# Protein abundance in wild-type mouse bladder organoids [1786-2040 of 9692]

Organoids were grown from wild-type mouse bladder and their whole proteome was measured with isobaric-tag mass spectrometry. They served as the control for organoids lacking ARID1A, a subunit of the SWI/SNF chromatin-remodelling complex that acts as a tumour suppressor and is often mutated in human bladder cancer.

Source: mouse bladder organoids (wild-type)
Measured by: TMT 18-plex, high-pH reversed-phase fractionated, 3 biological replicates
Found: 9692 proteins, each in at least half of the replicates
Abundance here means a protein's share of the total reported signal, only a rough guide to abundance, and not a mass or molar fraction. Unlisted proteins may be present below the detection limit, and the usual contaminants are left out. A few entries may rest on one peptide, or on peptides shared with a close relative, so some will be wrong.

1786. Ndufs3 (NADH dehydrogenase [ubiquinone] iron-sulfur protein 3, mitochondrial) [Q9DCT2]; 0.011%
1787. Ppp3ca (Protein phosphatase 3 catalytic subunit alpha) [P63328]; 0.011%
1788. Arl8b (ADP-ribosylation factor-like protein 8B) [Q9CQW2]; 0.011%
1789. Hsd17b10 (3-hydroxyacyl-CoA dehydrogenase type-2) [A2AFQ2]; 0.011%
1790. Plekha5 (Pleckstrin homology domain-containing, family A member 5) [E9Q6H8]; 0.011%
1791. Rcc1 (Regulator of chromosome condensation) [Q8VE37]; 0.011%
1792. Ripk1 (Receptor-interacting serine/threonine-protein kinase 1) [Q60855]; 0.011%
1793. Rida (2-iminobutanoate/2-iminopropanoate deaminase) [P52760]; 0.011%
1794. Specc1 (Cytospin-B) [A0A0J9YUR2]; 0.011%
1795. Rab5a (Ras-related protein Rab-5A) [Q9CQD1]; 0.011%
1796. Acad11 (Acyl-CoA dehydrogenase family member 11) [A0A0R4J0I6]; 0.011%
1797. Ube2m (NEDD8-conjugating enzyme Ubc12) [P61082]; 0.011%
1798. Dynll2 (Dynein light chain 2, cytoplasmic) [Q9D0M5]; 0.011%
1799. Src (Proto-oncogene tyrosine-protein kinase Src) [P05480]; 0.011%
1800. Tyms (Thymidylate synthase) [P07607]; 0.011%
1801. Cnn2 (Calponin-2) [Q08093]; 0.011%
1802. Dctn4 (Dynactin subunit 4) [Q8CBY8]; 0.011%
1803. Me2 (NAD-dependent malic enzyme, mitochondrial) [Q99KE1]; 0.011%
1804. Snx33 (Sorting nexin-33) [Q4VAA7]; 0.011%
1805. Exoc8 (Exocyst complex component 8) [Q6PGF7]; 0.011%
1806. Adam17 (Disintegrin and metalloproteinase domain-containing protein 17) [Q9Z0F8]; 0.011%
1807. Exoc7 (Exocyst complex component 7) [O35250]; 0.011%
1808. Atp1b3 (Sodium/potassium-transporting ATPase subunit beta-3) [P97370]; 0.011%
1809. Tspan3 (Tetraspanin) [A0A1L1SRJ4]; 0.011%
1810. Gns (N-acetylglucosamine-6-sulfatase) [Q8BFR4]; 0.011%
1811. Eif4e2 (Eukaryotic translation initiation factor 4E type 2) [Q8BMB3]; 0.011%
1812. Cdk5rap3 (CDK5 regulatory subunit-associated protein 3) [Q99LM2]; 0.011%
1813. Cul4a (Cullin-4A) [Q3TCH7]; 0.011%
1814. Dcun1d1 (DCN1-like protein 1) [Q9QZ73]; 0.011%
1815. Surf6 (Surfeit locus protein 6) [P70279]; 0.011%
1816. Cyp4f39 (Cytochrome P450, family 4, subfamily f, polypeptide 39) [Q8BGU0]; 0.011%
1817. Emc8 (ER membrane protein complex subunit 8) [O70378]; 0.011%
1818. Akap8 (A-kinase anchor protein 8) [Q9DBR0]; 0.011%
1819. Map4k4 (Mitogen-activated protein kinase kinase kinase kinase 4) [A0A0A6YWR8]; 0.011%
1820. Eif2b5 (Translation initiation factor eIF2B subunit epsilon) [Q8CHW4]; 0.011%
1821. Selenbp1 (Methanethiol oxidase) [P17563]; 0.011%
1822. Tsr1 (Pre-rRNA-processing protein TSR1 homolog) [Q5SWD9]; 0.011%
1823. Cdk11b (Cyclin-dependent kinase 11B) [P24788]; 0.011%
1824. Def6 (Differentially expressed in FDCP 6) [Q8C2K1]; 0.011%
1825. Bcar1 (Breast cancer anti-estrogen resistance protein 1) [Q61140]; 0.011%
1826. Cpsf3 (Cleavage and polyadenylation specificity factor subunit 3) [Q9QXK7]; 0.011%
1827. Nop2 (Probable 28S rRNA (cytosine-C(5))-methyltransferase) [E9QN31]; 0.011%
1828. Aftph (Aftiphilin) [Q80WT5]; 0.011%
1829. Gatad2b (Transcriptional repressor p66-beta) [Q8VHR5]; 0.011%
1830. Ptgs2 (Prostaglandin G/H synthase 2) [Q05769]; 0.011%
1831. Ralgapa1 (Ral GTPase-activating protein subunit alpha-1) [A0A2I3BRX9]; 0.011%
1832. Rbm15 (RNA-binding protein 15) [Q0VBL3]; 0.011%
1833. Fads2 (Acyl-CoA 6-desaturase) [Q9Z0R9]; 0.011%
1834. Taok1 (Serine/threonine-protein kinase TAO1) [Q5F2E8]; 0.011%
1835. Mrpl39 (Large ribosomal subunit protein mL39) [Q9JKF7]; 0.011%
1836. Ddx39a (ATP-dependent RNA helicase DDX39A) [Q8VDW0]; 0.011%
1837. Cip2a (Protein CIP2A) [D3Z7B5]; 0.011%
1838. Tfam (Transcription factor A, mitochondrial) [A0A0R4J1N9]; 0.011%
1839. Echdc1 (Ethylmalonyl-CoA decarboxylase) [Q9D9V3]; 0.011%
1840. Ndufa2 (NADH dehydrogenase [ubiquinone] 1 alpha subcomplex subunit 2) [Q9CQ75]; 0.011%
1841. Las1l (Ribosomal biogenesis protein LAS1L) [A2BE28]; 0.011%
1842. Thoc2 (THO complex subunit 2) [B1AZI6]; 0.011%
1843. Pola1 (DNA polymerase alpha catalytic subunit) [P33609]; 0.011%
1844. Ncln (BOS complex subunit NCLN) [Q8VCM8]; 0.011%
1845. Plpbp (Pyridoxal phosphate homeostasis protein) [Q9Z2Y8]; 0.011%
1846. Rab32 (Ras-related protein Rab-32) [Q9CZE3]; 0.011%
1847. Nploc4 (Nuclear protein localization protein 4 homolog) [P60670]; 0.011%
1848. QNG1 (Queuosine 5'-phosphate N-glycosylase/hydrolase) [G3X8U3]; 0.011%
1849. Add1 (Alpha-adducin) [Q9QYC0]; 0.011%
1850. Rigi (Antiviral innate immune response receptor RIG-I) [Q6Q899]; 0.011%
1851. sp[7]; 0.011%
1852. Ccnd1 (G1/S-specific cyclin-D1) [P25322]; 0.011%
1853. Abcb1b (ATP-dependent translocase ABCB1) [P06795]; 0.011%
1854. Ifitm2 (Interferon-induced transmembrane protein 2) [Q99J93]; 0.011%
1855. Cbx3 (Cbx3 protein) [Q9DCC5]; 0.011%
1856. Prkar1a (cAMP-dependent protein kinase type I-alpha regulatory subunit) [Q9DBC7]; 0.011%
1857. Rab25 (Ras-related protein Rab-25) [Q9WTL2]; 0.011%
1858. Crnn (Cornulin) [D3YUU6]; 0.011%
1859. Triobp (TRIO and F-actin-binding protein) [A0A2U3TZ82]; 0.011%
1860. Vps26a (Vacuolar protein sorting-associated protein 26A) [P40336]; 0.011%
1861. Exoc2 (Exocyst complex component 2) [Q9D4H1]; 0.011%
1862. Zc3h4 (Zinc finger CCCH domain-containing protein 4) [Q6ZPZ3]; 0.011%
1863. Trip10 (Cdc42-interacting protein 4) [Q8CJ53]; 0.011%
1864. Aldh1a3 (Retinaldehyde dehydrogenase 3) [Q9JHW9]; 0.011%
1865. Atp6v1f (V-type proton ATPase subunit F) [Q9D1K2]; 0.011%
1866. Col18a1 (Collagen alpha-1(XVIII) chain) [E9QPX1]; 0.011%
1867. Reep5 (Receptor expression-enhancing protein) [G3X8R0]; 0.011%
1868. Rbmxl1 (RNA binding motif protein, X-linked-like-1) [Q91VM5]; 0.011%
1869. Nucb2 (Nucleobindin-2) [P81117]; 0.011%
1870. Git2 (ARF GTPase-activating protein GIT2) [E9PVA6]; 0.011%
1871. Rala (Ras-related protein Ral-A) [P63321]; 0.011%
1872. Emc7 (Endoplasmic reticulum membrane protein complex subunit 7) [Q9EP72]; 0.011%
1873. Pfdn1 (Prefoldin 1) [Q9CQF7]; 0.011%
1874. Pls1 (Plastin-1) [Q3V0K9]; 0.01%
1875. Arl1 (ADP-ribosylation factor-like protein 1) [P61211]; 0.01%
1876. Trim33 (E3 ubiquitin-protein ligase TRIM33) [E9QP19]; 0.01%
1877. Ap2a2 (AP-2 complex subunit alpha-2) [P17427]; 0.01%
1878. Nhlrc2 (NHL repeat-containing protein 2) [Q8BZW8]; 0.01%
1879. Rabggta (Geranylgeranyl transferase type-2 subunit alpha) [Q9JHK4]; 0.01%
1880. Cops5 (COP9 signalosome complex subunit 5) [O35864]; 0.01%
1881. Eml2 (Echinoderm microtubule-associated protein-like 2) [Q7TNG5]; 0.01%
1882. Mcts1 (Malignant T-cell-amplified sequence 1) [Q9DB27]; 0.01%
1883. Grhpr (Glyoxylate reductase/hydroxypyruvate reductase) [Q91Z53]; 0.01%
1884. Sec62 (Translocation protein SEC62) [Q8BU14]; 0.01%
1885. Esyt2 (Extended synaptotagmin-2) [Q3TZZ7]; 0.01%
1886. Eif2d (Eukaryotic translation initiation factor 2D) [Q61211]; 0.01%
1887. Gsr (Glutathione reductase, mitochondrial) [P47791]; 0.01%
1888. Gba1 (Lysosomal acid glucosylceramidase) [P17439]; 0.01%
1889. Llgl1 (Lethal(2) giant larvae protein homolog 1) [A0A0R4J0S4]; 0.01%
1890. Itpr2 (Inositol 1,4,5-trisphosphate-gated calcium channel ITPR2) [Q9Z329]; 0.01%
1891. Ptges3 (Prostaglandin E synthase 3) [Q9R0Q7]; 0.01%
1892. Cep55 (Centrosomal protein of 55 kDa) [Q8BT07]; 0.01%
1893. Lrrc8c (Volume-regulated anion channel subunit LRRC8C) [Q8R502]; 0.01%
1894. Irf2bpl (Probable E3 ubiquitin-protein ligase IRF2BPL) [Q8K3X4]; 0.01%
1895. Metap1 (Methionine aminopeptidase 1) [Q8BP48]; 0.01%
1896. Pxn (Paxillin) [F8VQ28]; 0.01%
1897. Ccdc25 (Coiled-coil domain-containing protein 25) [Q78PG9]; 0.01%
1898. Cdcp1 (CUB domain-containing protein 1) [Q5U462]; 0.01%
1899. Ep300 (Histone acetyltransferase p300) [B2RWS6]; 0.01%
1900. Dut (Deoxyuridine 5'-triphosphate nucleotidohydrolase) [Q9CQ43]; 0.01%
1901. Hbs1l (HBS1-like protein) [Q3TGM7]; 0.01%
1902. Sap18 (18 kDa Sin3-associated polypeptide) [E9Q317]; 0.01%
1903. Map4k5 (Mitogen-activated protein kinase kinase kinase kinase 5) [E9PX30]; 0.01%
1904. B4galt1 (Beta-1,4-galactosyltransferase 1) [P15535]; 0.01%
1905. Scaf11 (SR-related CTD-associated factor 11) [E9PZM7]; 0.01%
1906. Dcp1a (mRNA-decapping enzyme 1A) [Q91YD3]; 0.01%
1907. Pigt (GPI-anchor transamidase component PIGT) [Q8BXQ2]; 0.01%
1908. Mad2l1 (Mitotic spindle assembly checkpoint protein MAD2A) [Q9Z1B5]; 0.01%
1909. Samhd1 (Deoxynucleoside triphosphate triphosphohydrolase SAMHD1) [Q60710]; 0.01%
1910. Gmfb (Glia maturation factor beta) [Q9CQI3]; 0.01%
1911. Ric8a (Chaperone Ric-8A) [Q3TIR3]; 0.01%
1912. Asah1 (Acid ceramidase) [Q9WV54]; 0.01%
1913. Adrm1 (Proteasomal ubiquitin receptor ADRM1) [Q9JKV1]; 0.01%
1914. Ube2g2 (Ubiquitin-conjugating enzyme E2 G2) [P60605]; 0.01%
1915. Clic4 (Chloride intracellular channel protein 4) [Q9QYB1]; 0.01%
1916. Uba5 (Ubiquitin-like modifier-activating enzyme 5) [Q8VE47]; 0.01%
1917. Zc3hav1 (Zinc finger CCCH-type antiviral protein 1) [D3Z5I1]; 0.01%
1918. Kti12 (Protein KTI12 homolog) [Q9D1R2]; 0.01%
1919. Sf3a3 (Splicing factor 3A subunit 3) [Q9D554]; 0.01%
1920. Focad (Focadhesin) [A2AKG8]; 0.01%
1921. Herc2 (E3 ubiquitin-protein ligase HERC2) [Q4U2R1]; 0.01%
1922. Ndufb10 (NADH dehydrogenase [ubiquinone] 1 beta subcomplex subunit 10) [Q9DCS9]; 0.01%
1923. Trmt6 (tRNA (adenine(58)-N(1))-methyltransferase non-catalytic subunit TRM6) [Q8CE96]; 0.01%
1924. Chmp2b (Charged multivesicular body protein 2b) [Q8BJF9]; 0.01%
1925. Pde12 (2',5'-phosphodiesterase 12) [Q3TIU4]; 0.01%
1926. Glo1 (Lactoylglutathione lyase) [Q9CPU0]; 0.01%
1927. Tnrc6b (Trinucleotide repeat-containing gene 6B protein) [Q8BKI2]; 0.01%
1928. Trappc3 (Trafficking protein particle complex subunit 3) [O55013]; 0.01%
1929. Acsf2 (Medium-chain acyl-CoA ligase ACSF2, mitochondrial) [Q8VCW8]; 0.01%
1930. Ndufa13 (NADH dehydrogenase [ubiquinone] 1 alpha subcomplex subunit 13) [Q9ERS2]; 0.01%
1931. Adprh (ADP-ribosylhydrolase ARH1) [P54923]; 0.01%
1932. Pex14 (Peroxisomal membrane protein PEX14) [Q9R0A0]; 0.01%
1933. Nipsnap1 (Protein NipSnap homolog 1) [O55125]; 0.01%
1934. Arfgef2 (Brefeldin A-inhibited guanine nucleotide-exchange protein 2) [A2A5R2]; 0.01%
1935. Kif1b (Kinesin-like protein KIF1B) [A0A5F8MPF0]; 0.01%
1936. Clptm1 (Putative lipid scramblase CLPTM1) [Q8VBZ3]; 0.01%
1937. Snrpd2 (Small nuclear ribonucleoprotein Sm D2) [P62317]; 0.01%
1938. Nkx1-2 (NK1 transcription factor-related protein 2) [P42580]; 0.01%
1939. Cobll1 (Cordon-bleu protein-like 1) [Q3UMF0]; 0.01%
1940. Dis3l2 (DIS3-like exonuclease 2) [Q8CI75]; 0.01%
1941. Zmat2 (Zinc finger matrin-type protein 2) [Q9CPW7]; 0.01%
1942. Ggct (Gamma-glutamylcyclotransferase) [Q9D7X8]; 0.01%
1943. Naa10 (N-alpha-acetyltransferase 10) [Q9QY36]; 0.01%
1944. Keap1 (Kelch-like ECH-associated protein 1) [Q9Z2X8]; 0.01%
1945. Mapk3 (Mitogen-activated protein kinase 3) [Q63844]; 0.01%
1946. Tbcb (Tubulin-folding cofactor B) [Q9D1E6]; 0.01%
1947. Map3k20 (Mitogen-activated protein kinase kinase kinase 20) [Q9ESL4]; 0.01%
1948. Arpin (Arpin) [Q9D0A3]; 0.01%
1949. Anp32b (Acidic leucine-rich nuclear phosphoprotein 32 family member B) [Q9EST5]; 0.01%
1950. Tra2b (Transformer-2 protein homolog beta) [F8WJG3]; 0.01%
1951. Apmap (Adipocyte plasma membrane-associated protein) [Q9D7N9]; 0.01%
1952. Bsg (Basigin) [K3W4Q8]; 0.01%
1953. Tmbim1 (Protein lifeguard 3) [Q3U717]; 0.01%
1954. Gatd3 (Glutamine amidotransferase-like class 1 domain-containing protein 3, mitochondrial) [Q9D172]; 0.01%
1955. Cdk4 (Cyclin-dependent kinase 4) [P30285]; 0.0099%
1956. Ndufb6 (NADH dehydrogenase [ubiquinone] 1 beta subcomplex subunit 6) [Q3UIU2]; 0.0099%
1957. Mettl1 (tRNA (guanine-N(7)-)-methyltransferase) [Q9Z120]; 0.0099%
1958. Lig1 (DNA ligase 1) [P37913]; 0.0099%
1959. C1qbp (Complement component 1 Q subcomponent-binding protein, mitochondrial) [Q8R5L1]; 0.0099%
1960. Rnmt (mRNA cap guanine-N(7) methyltransferase) [Q9D0L8]; 0.0099%
1961. Map2k2 (Dual-specificity mitogen-activated protein kinase kinase 2) [Q91YS7]; 0.0099%
1962. Mrps5 (Small ribosomal subunit protein uS5m) [Q99N87]; 0.0099%
1963. Ctsh (Pro-cathepsin H) [P49935]; 0.0099%
1964. Clip2 (CAP-Gly domain-containing linker protein 2) [Q9Z0H8]; 0.0099%
1965. Herc1 (HECT and RLD domain-containing E3 ubiquitin protein ligase family member 1) [E9PZP8]; 0.0098%
1966. Luc7l3 (Luc7-like protein 3) [Q5SUF2]; 0.0098%
1967. Atp6v1h (V-type proton ATPase subunit H) [Q8BVE3]; 0.0098%
1968. Spats2 (Spermatogenesis-associated serine-rich protein 2) [Q8K1N4]; 0.0098%
1969. Pex19 (Peroxisomal biogenesis factor 19) [Q8VCI5]; 0.0098%
1970. Psmd8 (26S proteasome non-ATPase regulatory subunit 8) [Q9CX56]; 0.0098%
1971. Clta (Clathrin light chain) [Q6PFA2]; 0.0098%
1972. Zmym2 (Zinc finger MYM-type protein 2) [Q9CU65]; 0.0098%
1973. Dnajc10 (DnaJ homolog subfamily C member 10) [Q9DC23]; 0.0098%
1974. Epb41 (Protein 4.1) [A2A841]; 0.0098%
1975. Elp3 (Elongator complex protein 3) [Q9CZX0]; 0.0098%
1976. Xab2 (Pre-mRNA-splicing factor SYF1) [Q9DCD2]; 0.0098%
1977. Ercc6l (DNA excision repair protein ERCC-6-like) [Q8BHK9]; 0.0098%
1978. Serpinb2 (Plasminogen activator inhibitor 2, macrophage) [P12388]; 0.0098%
1979. Pak1ip1 (p21-activated protein kinase-interacting protein 1) [Q9DCE5]; 0.0098%
1980. Nudt21 (Cleavage and polyadenylation specificity factor subunit 5) [Q9CQF3]; 0.0098%
1981. Samm50 (Sorting and assembly machinery component 50 homolog) [Q8BGH2]; 0.0098%
1982. Cnot10 (CCR4-NOT transcription complex subunit 10) [Q8BH15]; 0.0098%
1983. Kdm1a (Lysine-specific histone demethylase) [A3KG93]; 0.0098%
1984. Cpsf6 (Cleavage and polyadenylation specificity factor subunit 6) [H3BJW3]; 0.0098%
1985. Abcb7 (Iron-sulfur clusters transporter ABCB7, mitochondrial) [Q61102]; 0.0098%
1986. Tbc1d1 (TBC1 domain family member 1) [Q60949]; 0.0098%
1987. Gipc1 (PDZ domain-containing protein GIPC1) [Q9Z0G0]; 0.0098%
1988. Tor1aip2 (Torsin-1A-interacting protein 2) [Q8BYU6]; 0.0097%
1989. Ppip5k2 (Inositol hexakisphosphate and diphosphoinositol-pentakisphosphate kinase 2) [Q6ZQB6]; 0.0097%
1990. Sugp1 (SURP and G-patch domain-containing protein 1) [Q8CH02]; 0.0097%
1991. Cdk6 (Cyclin-dependent kinase 6) [Q64261]; 0.0097%
1992. Dhrs4 (Dehydrogenase/reductase SDR family member 4) [Q99LB2]; 0.0097%
1993. Twf2 (Twinfilin-2) [Q9Z0P5]; 0.0097%
1994. Shtn1 (Shootin-1) [Q8K2Q9]; 0.0097%
1995. Wbp11 (WW domain-binding protein 11) [Q923D5]; 0.0097%
1996. Mrps31 (Small ribosomal subunit protein mS31) [Q61733]; 0.0097%
1997. Kpna3 (Importin subunit alpha-4) [O35344]; 0.0097%
1998. Ncor1 (Nuclear receptor corepressor 1) [E9Q2B2]; 0.0097%
1999. Fat2 (Protocadherin Fat 2) [Q5F226]; 0.0097%
2000. Tmed5 (Transmembrane emp24 domain-containing protein 5) [Q9CXE7]; 0.0097%
2001. Vps16 (Vacuolar protein sorting-associated protein 16 homolog) [G3X8X7]; 0.0097%
2002. Srp14 (Signal recognition particle 14 kDa protein) [P16254]; 0.0097%
2003. Lactb (Serine beta-lactamase-like protein LACTB, mitochondrial) [Q9EP89]; 0.0096%
2004. Nat10 (RNA cytidine acetyltransferase) [Q8K224]; 0.0096%
2005. Slc25a1 (Tricarboxylate transport protein, mitochondrial) [Q8JZU2]; 0.0096%
2006. Ahr (Aryl hydrocarbon receptor) [P30561]; 0.0096%
2007. Clpb (Mitochondrial disaggregase) [Q60649]; 0.0096%
2008. Ogfr (Opioid growth factor receptor) [Q99PG2]; 0.0096%
2009. Uqcrfs1 (Cytochrome b-c1 complex subunit Rieske, mitochondrial) [Q9CR68]; 0.0096%
2010. Sfxn1 (Sideroflexin-1) [Q99JR1]; 0.0096%
2011. Nutf2 (Nuclear transport factor 2) [P61971]; 0.0096%
2012. Parn (Poly(A)-specific ribonuclease PARN) [A0A0R4J0P6]; 0.0096%
2013. RO60 (RNA-binding protein Ro60) [O08848]; 0.0096%
2014. Hnrnpc (Heterogeneous nuclear ribonucleoproteins C1/C2) [Q9Z204]; 0.0096%
2015. Sra1 (Steroid receptor RNA activator 1) [Q80VJ2]; 0.0096%
2016. Golph3 (Golgi phosphoprotein 3) [Q9CRA5]; 0.0096%
2017. Skic8 (Superkiller complex protein 8) [Q9ERF3]; 0.0096%
2018. Oxr1 (Oxidation resistance protein 1) [Q4KMM3]; 0.0096%
2019. Specc1l (Cytospin-A) [A0A0R4J0J8]; 0.0096%
2020. Napg (Gamma-soluble NSF attachment protein) [Q9CWZ7]; 0.0096%
2021. Tanc1 (Protein TANC1) [E9QAF9]; 0.0096%
2022. H1-1 (Histone H1.1) [P43275]; 0.0096%
2023. Llgl2 (LLGL scribble cell polarity complex component 2) [Q3TJ91]; 0.0096%
2024. Wdr70 (WD repeat-containing protein 70) [Q3TWF6]; 0.0095%
2025. Gclm (Glutamate--cysteine ligase regulatory subunit) [O09172]; 0.0095%
2026. Ankle2 (Ankyrin repeat and LEM domain-containing protein 2) [Q6P1H6]; 0.0095%
2027. Synrg (Synergin gamma) [V9GX40]; 0.0095%
2028. Fam162a (Protein FAM162A) [Q9D6U8]; 0.0095%
2029. Acp6 (Lysophosphatidic acid phosphatase type 6) [Q8BP40]; 0.0095%
2030. Nampt (Nicotinamide phosphoribosyltransferase) [Q99KQ4]; 0.0095%
2031. Washc2 (WASH complex subunit 2) [Q6PGL7]; 0.0095%
2032. Lsg1 (Large subunit GTPase 1 homolog) [Q3UM18]; 0.0095%
2033. Exoc3 (Exocyst complex component 3) [Q6KAR6]; 0.0095%
2034. Wdr12 (Ribosome biogenesis protein WDR12) [Q9JJA4]; 0.0095%
2035. Atp5j2 (ATP synthase membrane subunit f) [F8WHP8]; 0.0095%
2036. Ppm1b (Protein-serine/threonine phosphatase) [Q99NF7]; 0.0095%
2037. Larp4 (La-related protein 4) [G3X9Q6]; 0.0095%
2038. Arih1 (E3 ubiquitin-protein ligase ARIH1) [Q9Z1K5]; 0.0095%
2039. Rbm8a (RNA-binding protein 8A) [A0A0G2JFX7]; 0.0095%
2040. Gtpbp1 (GTP-binding protein 1) [O08582]; 0.0095%